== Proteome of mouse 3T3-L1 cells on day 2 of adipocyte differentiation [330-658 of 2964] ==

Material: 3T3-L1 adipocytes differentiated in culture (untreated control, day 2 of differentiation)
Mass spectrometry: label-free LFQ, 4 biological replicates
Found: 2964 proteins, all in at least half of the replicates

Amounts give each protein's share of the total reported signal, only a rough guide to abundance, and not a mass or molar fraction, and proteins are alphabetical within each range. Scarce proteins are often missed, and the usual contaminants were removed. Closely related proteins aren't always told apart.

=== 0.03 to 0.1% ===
Costars family protein ABRACL (Abracl) [Q4KML4]; 3-ketoacyl-CoA thiolase A, peroxisomal (Acaa1a/Acaa1b) [Q921H8]; 3-ketoacyl-CoA thiolase, mitochondrial (Acaa2) [Q8BWT1]; Long-chain specific acyl-CoA dehydrogenase, mitochondrial (Acadl) [P51174]; Acetyl-CoA acetyltransferase, cytosolic (Acat2) [Q8CAY6]; Aconitate hydratase, mitochondrial (Aco2) [Q99KI0]; Acyl-coenzyme A thioesterase 2, mitochondrial (Acot2) [Q9QYR9]; Low molecular weight phosphotyrosine protein phosphatase (Acp1) [Q9D358]; Alpha-actinin-4 (Actn4) [P57780]; Actin-related protein 2 (Actr2) [P61161]; Alcohol dehydrogenase class-3 (Adh5) [P28474]; N(4)-(beta-N-acetylglucosaminyl)-L-asparaginase (Aga) [Q64191]; Adenylate kinase 2, mitochondrial (Ak2) [Q9WTP6]; Aldo-keto reductase family 1 member A1 (Akr1a1) [Q9JII6]; THO complex subunit 4 (Alyref) [O08583]; Acidic leucine-rich nuclear phosphoprotein 32 family member A (Anp32a) [O35381]; Annexin A3 (Anxa3) [O35639]; Adenine phosphoribosyltransferase (Aprt) [P08030]; Coatomer subunit delta (Arcn1) [Q5XJY5]; ADP-ribosylation factor 4 (Arf4) [P61750]; ADP-ribosylation factor-like protein 8A (Arl8a) [Q8VEH3]; ADP-ribosylation factor-like protein 8B (Arl8b) [Q9CQW2]; Actin-related protein 2/3 complex subunit 3 (Arpc3) [Q9JM76]; Actin-related protein 2/3 complex subunit 4 (Arpc4) [P59999]; Asparagine synthetase [glutamine-hydrolyzing] (Asns) [Q61024].
Argininosuccinate synthase (Ass1) [P16460]; Bifunctional purine biosynthesis protein ATIC (Atic) [Q9CWJ9]; Phospholipid-transporting ATPase VB (Atp10b) [B1AWN4]; Sarcoplasmic/endoplasmic reticulum calcium ATPase 2 (Atp2a2) [O55143]; ATP synthase F(1) complex subunit gamma, mitochondrial (Atp5f1c) [Q91VR2]; ATP synthase F(0) complex subunit e, mitochondrial (Atp5me) [Q06185]; ATP synthase F(0) complex subunit f, mitochondrial (Atp5mf) [P56135]; ATP synthase peripheral stalk subunit d, mitochondrial (Atp5pd) [Q9DCX2]; ATP synthase peripheral stalk subunit F6, mitochondrial (Atp5pf) [P97450]; V-type proton ATPase subunit d 1 (Atp6v0d1) [P51863]; V-type proton ATPase subunit G 1 (Atp6v1g1) [Q9CR51]; Barrier-to-autointegration factor (Banf1) [O54962]; Branched-chain-amino-acid aminotransferase, mitochondrial (Bcat2) [O35855]; Biglycan (Bgn) [P28653]; Transcription factor BTF3 (Btf3) [Q64152]; Transcription factor BTF3 homolog 4 (Btf3l4) [Q9CQH7]; Calcyclin-binding protein (Cacybp) [Q9CXW3]; Caldesmon 1 (Cald1) [E9QA15]; Cullin-associated NEDD8-dissociated protein 1 (Cand1) [Q6ZQ38]; Calpain-2 catalytic subunit (Capn2) [O08529]; Calpain-6 (Capn6) [O35646]; T-complex protein 1 subunit eta (Cct7) [P80313]; CD63 antigen (Cd63) [P41731]; Cell division control protein 42 homolog (Cdc42) [P60766]; Clathrin light chain A (Clta) [O08585].
Calponin-3 (Cnn3) [Q9DAW9]; Protein canopy homolog 2 (Cnpy2) [Q9QXT0]; Collagen alpha-1(IV) chain (Col4a1) [P02463]; Collagen alpha-2(VI) chain (Col6a2) [Q02788]; Coatomer subunit alpha (Copa) [Q8CIE6]; Coatomer subunit beta (Copb1) [Q9JIF7]; Coatomer subunit gamma-1 (Copg1) [Q9QZE5]; Cytochrome c oxidase subunit 5A, mitochondrial (Cox5a) [P12787]; Cytochrome c oxidase subunit 6B1 (Cox6b1) [P56391]; Cytochrome c oxidase subunit 6C (Cox6c) [Q9CPQ1]; Cleavage and polyadenylation specificity factor subunit 6 (Cpsf6) [Q6NVF9]; Citrate synthase, mitochondrial (Cs) [Q9CZU6]; Procathepsin L (Ctsl) [P06797]; Stromal cell-derived factor 1 (Cxcl12) [P40224]; Cytochrome b5 (Cyb5a) [P56395]; Cytochrome b5 type B (Cyb5b) [Q9CQX2]; Drebrin-like protein (Dbnl) [Q62418]; Dolichyl-diphosphooligosaccharide--protein glycosyltransferase 48 kDa subunit (Ddost) [O54734]; ATP-dependent RNA helicase DDX3X (Ddx3x/D1Pas1/Ddx3y) [Q62167]; Probable ATP-dependent RNA helicase DDX5 (Ddx5) [Q61656]; Dihydrolipoyl dehydrogenase, mitochondrial (Dld) [O08749]; Protein delta homolog 1 (Dlk1) [Q09163]; Dihydrolipoyllysine-residue succinyltransferase component of 2-oxoglutarate dehydrogenase complex, mitochondrial (Dlst) [Q9D2G2]; Dynamin-2 (Dnm2) [P39054]; Cytoplasmic dynein 1 light intermediate chain 1 (Dync1li1) [Q8R1Q8].
Dynein light chain roadblock-type 1 (Dynlrb1) [P62627]; Enoyl-CoA hydratase, mitochondrial (Echs1) [Q8BH95]; EH domain-containing protein 1 (Ehd1) [Q9WVK4]; Eukaryotic translation initiation factor 1 (Eif1/Eif1b) [P48024]; Eukaryotic translation initiation factor 2 subunit 1 (Eif2s1) [Q6ZWX6]; Eukaryotic translation initiation factor 4H (Eif4h) [Q9WUK2]; ELAV-like protein 1 (Elavl1) [P70372]; Epoxide hydrolase 1 (Ephx1) [Q9D379]; Enhancer of rudimentary homolog (Erh) [P84089]; Endoplasmic reticulum resident protein 29 (Erp29) [P57759]; S-formylglutathione hydrolase (Esd) [Q9R0P3]; RNA-binding protein EWS (Ewsr1) [Q61545]; Ezrin (Ezr) [P26040]; Fatty acid synthase (Fasn) [P19096]; rRNA 2'-O-methyltransferase fibrillarin (Fbl) [P35550]; Peptidyl-prolyl cis-trans isomerase FKBP10 (Fkbp10) [Q61576]; Peptidyl-prolyl cis-trans isomerase FKBP1A (Fkbp1a) [P26883]; Peptidyl-prolyl cis-trans isomerase FKBP5 (Fkbp5) [Q64378]; Peptidyl-prolyl cis-trans isomerase FKBP9 (Fkbp9) [Q9Z247]; Filamin-B (Flnb) [Q80X90]; Flotillin-2 (Flot2) [Q60634]; MLV-related proviral Env polyprotein (Fv4) [P10404]; Neutral alpha-glucosidase AB (Ganab) [Q8BHN3]; Golgi apparatus protein 1 (Glg1) [Q61543]; Glycosylated lysosomal membrane protein (Glmp) [Q9JHJ3].
Lactoylglutathione lyase (Glo1) [Q9CPU0]; Guanine nucleotide-binding protein G(s) subunit alpha isoforms XLas (Gnas) [Q6R0H7]; Guanine nucleotide-binding protein G(I)/G(S)/G(T) subunit beta-1 (Gnb1) [P62874]; Glucose-6-phosphate isomerase (Gpi) [P06745]; Beta-glucuronidase (Gusb) [P12265]; Histone H1.0 (H1-0) [P10922]; H-2 class I histocompatibility antigen, L-D alpha chain (H2-L) [P01897]; Trifunctional enzyme subunit alpha, mitochondrial (Hadha) [Q8BMS1]; Histidine--tRNA ligase, cytoplasmic (Hars1) [Q61035]; Hepatoma-derived growth factor (Hdgf) [P51859]; Heterogeneous nuclear ribonucleoprotein A0 (Hnrnpa0) [Q9CX86]; Heterogeneous nuclear ribonucleoprotein L (Hnrnpl) [Q8R081]; Heat shock protein 105 kDa (Hsph1) [Q61699]; Interferon-induced transmembrane protein 3 (Ifitm3) [Q9CQW9]; Insulin-like growth factor 2 mRNA-binding protein 3 (Igf2bp3) [Q9CPN8]; Inosine-5'-monophosphate dehydrogenase 1 (Impdh1) [P50096]; Inosine-5'-monophosphate dehydrogenase 2 (Impdh2) [P24547]; Ras GTPase-activating-like protein IQGAP1 (Iqgap1) [Q9JKF1]; Integrin beta-1 (Itgb1) [P09055]; Integral membrane protein 2B (Itm2b) [O89051]; Lysine--tRNA ligase (Kars1) [Q99MN1]; Far upstream element-binding protein 2 (Khsrp) [Q3U0V1]; Importin subunit alpha-3 (Kpna4) [O35343]; Ragulator complex protein LAMTOR1 (Lamtor1) [Q9CQ22]; Ragulator complex protein LAMTOR3 (Lamtor3) [O88653].
LIM and SH3 domain protein 1 (Lasp1) [Q61792]; Galectin-3 (Lgals3) [P16110]; Lon protease homolog, mitochondrial (Lonp1) [Q8CGK3]; Lipoprotein lipase (Lpl) [P11152]; Prolow-density lipoprotein receptor-related protein 1 (Lrp1) [Q91ZX7]; Latexin (Lxn) [P70202]; Core histone macro-H2A.1 (Macroh2a1) [Q9QZQ8]; Lysosomal alpha-mannosidase (Man2b1) [O09159]; Microtubule-associated protein 4 (Map4) [P27546]; Mitogen-activated protein kinase 1 (Mapk1) [P63085]; Myristoylated alanine-rich C-kinase substrate (Marcks) [P26645]; Lactadherin (Mfge8) [P21956]; Maestro heat-like repeat-containing protein family member 1 (Mroh1) [E0CZ22]; S-methyl-5'-thioadenosine phosphorylase (Mtap) [Q9CQ65]; Mitochondrial carrier homolog 2 (Mtch2) [Q791V5]; Myosin-10 (Myh10) [Q61879]; Myosin-14 (Myh14) [Q6URW6]; Myosin regulatory light chain 12B (Myl12b) [Q3THE2]; Myoferlin (Myof) [Q69ZN7]; Asparagine--tRNA ligase, cytoplasmic (Nars1) [Q8BP47]; E3 ubiquitin-protein ligase NEDD4 (Nedd4) [P46935]; Ubiquitin-like protein NEDD8 (Nedd8) [P29595]; Nuclear pore complex protein Nup98-Nup96 (Nup98) [Q6PFD9]; Obg-like ATPase 1 (Ola1) [Q9CZ30]; Oligosaccharyltransferase complex subunit OSTC (Ostc) [Q78XF5].
Succinyl-CoA:3-ketoacid coenzyme A transferase 1, mitochondrial (Oxct1) [Q9D0K2]; Prolyl 4-hydroxylase subunit alpha-1 (P4ha1) [Q60715]; Prolyl 4-hydroxylase subunit alpha-2 (P4ha2) [Q60716]; Polyadenylate-binding protein 1 (Pabpc1) [P29341]; Platelet-activating factor acetylhydrolase IB subunit alpha2 (Pafah1b2) [Q61206]; Serine/threonine-protein kinase PAK 2 (Pak2) [Q8CIN4]; Parkinson disease protein 7 homolog (Park7) [Q99LX0]; Pyruvate carboxylase, mitochondrial (Pc) [Q05920]; Phosphoenolpyruvate carboxykinase [GTP], mitochondrial (Pck2) [Q8BH04]; Procollagen C-endopeptidase enhancer 1 (Pcolce) [Q61398]; 6-phosphogluconolactonase (Pgls) [Q9CQ60]; Pleckstrin homology-like domain family B member 1 (Phldb1) [Q6PDH0]; Putative phospholipase B-like 2 (Plbd2) [Q3TCN2]; Perilipin-3 (Plin3) [Q9DBG5]; Perilipin-4 (Plin4) [O88492]; Procollagen-lysine,2-oxoglutarate 5-dioxygenase 1 (Plod1) [Q9R0E2]; Phospholipid phosphatase 3 (Plpp3) [Q99JY8]; Plastin-3 (Pls3) [Q99K51]; Peptidyl-prolyl cis-trans isomerase C (Ppic) [P30412]; Serine/threonine-protein phosphatase PP1-alpha catalytic subunit (Ppp1ca) [P62137]; Thioredoxin-dependent peroxide reductase, mitochondrial (Prdx3) [P20108]; Glucosidase 2 subunit beta (Prkcsh) [O08795]; Phosphoserine aminotransferase (Psat1) [Q99K85]; Proteasome subunit alpha type-1 (Psma1) [Q9R1P4]; Proteasome subunit alpha type-4 (Psma4) [Q9R1P0].
Proteasome subunit alpha type-6 (Psma6) [Q9QUM9]; Proteasome subunit alpha type-7 (Psma7/Psma8) [Q9Z2U0]; Proteasome subunit beta type-1 (Psmb1) [O09061]; Proteasome subunit beta type-3 (Psmb3) [Q9R1P1]; 26S proteasome regulatory subunit 10B (Psmc6) [P62334]; 26S proteasome non-ATPase regulatory subunit 11 (Psmd11) [Q8BG32]; 26S proteasome non-ATPase regulatory subunit 2 (Psmd2) [Q8VDM4]; Glycogen phosphorylase, brain form (Pygb) [Q8CI94]; Ras-related protein Rab-11B (Rab11b/Rab11a) [P46638]; Ras-related protein Rab-14 (Rab14) [Q91V41]; Ras-related protein Rab-2A (Rab2a/Rab2b) [P53994]; Ras-related protein Rab-5C (Rab5c) [P35278]; Arginine--tRNA ligase, cytoplasmic (Rars1) [Q9D0I9]; RNA binding motif protein, X-linked-like-1 (Rbmxl1/Rbmx) [Q91VM5]; Reticulocalbin-1 (Rcn1) [Q05186]; Reticulocalbin-3 (Rcn3) [Q8BH97]; Rho-related GTP-binding protein RhoC (Rhoc) [Q62159]; Large ribosomal subunit protein uL13 (Rpl13a) [P19253]; Large ribosomal subunit protein uL22 (Rpl17) [Q9CPR4]; Large ribosomal subunit protein uL24 (Rpl26) [P61255]; Large ribosomal subunit protein eL32 (Rpl32) [P62911]; Large ribosomal subunit protein eL34 (Rpl34) [Q9D1R9]; Large ribosomal subunit protein eL36 (Rpl36) [P47964]; Large ribosomal subunit protein eL38 (Rpl38) [Q9JJI8]; Small ribosomal subunit protein eS21 (Rps21) [Q9CQR2].
Small ribosomal subunit protein eS24 (Rps24) [P62849]; Small ribosomal subunit protein eS26 (Rps26) [P62855]; Small ribosomal subunit protein uS7 (Rps5) [P97461]; Small ribosomal subunit protein eS7 (Rps7) [P62082]; Reticulon-3 (Rtn3) [Q9ES97]; RuvB-like 1 (Ruvbl1) [P60122]; Small COPII coat GTPase SAR1A (Sar1a) [P36536]; Serine--tRNA ligase, cytoplasmic (Sars1) [P26638]; Retinoid-inducible serine carboxypeptidase (Scpep1) [Q920A5]; Succinate dehydrogenase [ubiquinone] iron-sulfur subunit, mitochondrial (Sdhb) [Q9CQA3]; Protein SEC13 homolog (Sec13) [Q9D1M0]; Vesicle-trafficking protein SEC22b (Sec22b) [O08547]; Protein transport protein Sec31A (Sec31a) [Q3UPL0]; Septin-11 (Septin11) [Q8C1B7]; Septin-8 (Septin8) [Q8CHH9]; Septin-9 (Septin9) [Q80UG5]; SERPINE1 mRNA-binding protein 1 (Serbp1) [Q9CY58]; Endophilin-A2 (Sh3gl1) [Q62419]; Serine hydroxymethyltransferase, mitochondrial (Shmt2) [Q9CZN7]; Amino acid transporter heavy chain SLC3A2 (Slc3a2) [P10852]; Staphylococcal nuclease domain-containing protein 1 (Snd1) [Q78PY7]; Small nuclear ribonucleoprotein Sm D1 (Snrpd1) [P62315]; NHP2-like protein 1 (Snu13) [Q9D0T1]; Spectrin alpha chain, non-erythrocytic 1 (Sptan1) [P16546]; Spectrin beta chain, non-erythrocytic 1 (Sptbn1) [Q62261].
Serine/arginine-rich splicing factor 2 (Srsf2) [Q62093]; Serine/arginine-rich splicing factor 3 (Srsf3) [P84104]; Translocon-associated protein subunit delta (Ssr4) [Q62186]; Transaldolase (Taldo1) [Q93092]; Threonine--tRNA ligase 1, cytoplasmic (Tars1) [Q9D0R2]; Tubulin-specific chaperone A (Tbca) [P48428]; Mitochondrial import inner membrane translocase subunit Tim13 (Timm13) [P62075]; Talin-1 (Tln1) [P26039]; Transmembrane emp24 domain-containing protein 10 (Tmed10) [Q9D1D4]; Lamina-associated polypeptide 2, isoforms alpha/zeta (Tmpo) [Q61033]; 182 kDa tankyrase-1-binding protein (Tnks1bp1) [P58871]; Transcription intermediary factor 1-beta (Trim28) [Q62318]; Pachytene checkpoint protein 2 homolog (Trip13) [Q3UA06]; Tubulin beta-2A chain (Tubb2a/Tubb2b) [Q7TMM9]; Tubulin beta-6 chain (Tubb6) [Q922F4]; Elongation factor Tu, mitochondrial (Tufm) [Q8BFR5]; Thioredoxin domain-containing protein 17 (Txndc17) [Q9CQM5]; Splicing factor U2AF 65 kDa subunit (U2af2) [P26369]; UDP-N-acetylhexosamine pyrophosphorylase-like protein 1 (Uap1l1) [Q3TW96]; Ubiquitin-conjugating enzyme E2 N (Ube2n) [P61089]; Ubiquilin-2 (Ubqln2) [Q9QZM0]; Ubiquitin-fold modifier 1 (Ufm1) [P61961]; UDP-glucose:glycoprotein glucosyltransferase 1 (Uggt1) [Q6P5E4]; UTP--glucose-1-phosphate uridylyltransferase (Ugp2) [Q91ZJ5]; Cytochrome b-c1 complex subunit 1, mitochondrial (Uqcrc1) [Q9CZ13].
Vesicle-associated membrane protein 3 (Vamp3) [P63024]; Vacuolar protein sorting-associated protein 35 (Vps35) [Q9EQH3]; Tryptophan--tRNA ligase, cytoplasmic (Wars1) [P32921]; Xanthine dehydrogenase/oxidase (Xdh) [Q00519]; 14-3-3 protein theta (Ywhaq) [P68254].

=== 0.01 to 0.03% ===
ATP-citrate synthase (Acly) [Q91V92]; Alpha-centractin (Actr1a) [P61164]; Adenosylhomocysteinase (Ahcy) [P50247]; Annexin A11 (Anxa11) [P97384]; Actin-related protein 2/3 complex subunit 2 (Arpc2) [Q9CVB6]; Asporin (Aspn) [Q99MQ4]; F-actin-capping protein subunit alpha-1 (Capza1) [P47753]; Catalase (Cat) [P24270]; Chromobox protein homolog 3 (Cbx3) [P23198]; Cyclin-dependent kinase 1 (Cdk1) [P11440]; Protein CDV3 (Cdv3) [Q4VAA2]; Cilia- and flagella-associated protein 65 (Cfap65) [Q3V0B4]; Protein canopy homolog 3 (Cnpy3) [Q9DAU1]; Coatomer subunit beta' (Copb2) [O55029]; Catenin alpha-1 (Ctnna1) [P26231]; 2,4-dienoyl-CoA reductase [(3E)-enoyl-CoA-producing], mitochondrial (Decr1) [Q9CQ62].
Aspartyl aminopeptidase (Dnpep) [Q9Z2W0]; Cytoplasmic dynein 1 intermediate chain 2 (Dync1i2) [O88487]; EH domain-containing protein 2 (Ehd2) [Q8BH64]; Eukaryotic translation initiation factor 3 subunit G (Eif3g) [Q9Z1D1]; Endoplasmic reticulum-Golgi intermediate compartment protein 1 (Ergic1) [Q9DC16]; Endoplasmic reticulum resident protein 44 (Erp44) [Q9D1Q6]; Phenylalanine--tRNA ligase alpha subunit (Farsa) [Q8C0C7]; Farnesyl pyrophosphate synthase (Fdps) [Q920E5]; Peptidyl-prolyl cis-trans isomerase FKBP11 (Fkbp11) [Q9D1M7]; Flavin-containing monooxygenase 5 (Fmo5) [P97872]; Ferritin heavy chain (Fth1) [P09528]; Glyoxalase domain-containing protein 4 (Glod4) [Q9CPV4]; Aspartate aminotransferase, cytoplasmic (Got1) [P05201]; Beta-hexosaminidase subunit beta (Hexb) [P20060]; 3-hydroxyacyl-CoA dehydrogenase type-2 (Hsd17b10) [O08756]; Cation-independent mannose-6-phosphate receptor (Igf2r) [Q07113].
MICOS complex subunit Mic60 (Immt) [Q8CAQ8]; Importin-9 (Ipo9) [Q91YE6]; Vesicular integral-membrane protein VIP36 (Lman2) [Q9DBH5]; Protein-lysine 6-oxidase (Lox) [P28301]; Microtubule-associated protein RP/EB family member 1 (Mapre1) [Q61166]; Malectin (Mlec) [Q6ZQI3]; Matrix metalloproteinase-14 (Mmp14) [P53690]; C-type mannose receptor 2 (Mrc2) [Q64449]; Unconventional myosin-Ic (Myo1c) [Q9WTI7]; N-acetyl-D-glucosamine kinase (Nagk) [Q9QZ08]; NSFL1 cofactor p47 (Nsfl1c) [Q9CZ44]; Ubiquitin thioesterase OTUB1 (Otub1) [Q7TQI3]; Bifunctional phosphoribosylaminoimidazole carboxylase/phosphoribosylaminoimidazole succinocarboxamide synthetase (Paics) [Q9DCL9]; Programmed cell death 6-interacting protein (Pdcd6ip) [Q9WU78]; Pyruvate dehydrogenase E1 component subunit alpha, somatic form, mitochondrial (Pdha1) [P35486]; ATP-dependent 6-phosphofructokinase, liver type (Pfkl) [P12382].
Multifunctional procollagen lysine hydroxylase and glycosyltransferase LH3 (Plod3) [Q9R0E1]; Phospholipid scramblase 3 (Plscr3) [Q9JIZ9]; Peptidyl-prolyl cis-trans isomerase D (Ppid) [Q9CR16]; Prolyl endopeptidase (Prep) [Q9QUR6]; Protein arginine N-methyltransferase 1 (Prmt1) [Q9JIF0]; Proteasome subunit beta type-2 (Psmb2) [Q9R1P3]; 26S proteasome regulatory subunit 6A (Psmc3) [O88685]; Proteasome activator complex subunit 1 (Psme1) [P97371]; Ras-related protein Rab-1B (Rab1b) [Q9D1G1]; Large ribosomal subunit protein eL15 (Rpl15) [Q9CZM2]; Large ribosomal subunit protein eL42 (Rpl36a) [P83882]; Reticulon-4 (Rtn4) [Q99P72]; Rotatin (Rttn) [Q8R4Y8]; Small nuclear ribonucleoprotein Sm D3 (Snrpd3) [P62320]; Superoxide dismutase [Mn], mitochondrial (Sod2) [P09671]; Lupus La protein homolog (Ssb) [P32067].
Serine-threonine kinase receptor-associated protein (Strap) [Q9Z1Z2]; Succinate--CoA ligase [GDP-forming] subunit beta, mitochondrial (Suclg2) [Q9Z2I8]; Thy-1 membrane glycoprotein (Thy1) [P01831]; Transmembrane protein 43 (Tmem43) [Q9DBS1]; Transportin-1 (Tnpo1) [Q8BFY9]; Tripeptidyl-peptidase 1 (Tpp1) [O89023]; Heat shock protein 75 kDa, mitochondrial (Trap1) [Q9CQN1]; Tubulin alpha-1C chain (Tuba1c/Tuba8) [P68373]; Ubiquitin carboxyl-terminal hydrolase 5 (Usp5) [P56399]; Xaa-Pro aminopeptidase 1 (Xpnpep1) [Q6P1B1].